**Mus musculus RIKEN cDNA 2310009B15 gene (2310009B15Rik)**

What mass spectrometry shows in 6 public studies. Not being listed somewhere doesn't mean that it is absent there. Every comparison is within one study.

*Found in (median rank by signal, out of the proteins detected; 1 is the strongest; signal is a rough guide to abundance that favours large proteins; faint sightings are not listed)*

quadriceps muscle | rank 230 of 4000 (1 study)
adipose tissue | rank 1000 of 6500 (1 study)
hepatoma cells | rank 3800 of 8600 (1 study)
heart | rank 3200 of 5900 (1 study)

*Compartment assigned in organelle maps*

mitochondrion | liver

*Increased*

IMT vs vehicle, both on a chow diet [ultrapure mitochondria isolated from liver of adult male C57BL/6N mice on a chow diet]: 1.6× (n=3)